# Canis lupus SMC3 – Structural maintenance of chromosomes protein

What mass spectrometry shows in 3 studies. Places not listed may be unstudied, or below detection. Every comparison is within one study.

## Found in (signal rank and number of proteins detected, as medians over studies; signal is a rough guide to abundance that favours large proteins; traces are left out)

- endothelial colony-forming cells [rank 720 of 7200 (1 study)]
- mammary tumor [rank 700 of 2000 (1 study)]
- MDCK cells (Canis lupus familiaris with Influenza A virus) [rank 740 of 1300 (1 study)]
- SI-6 cells (Canis lupus familiaris with Influenza A virus) [rank 800 of 1300 (1 study)]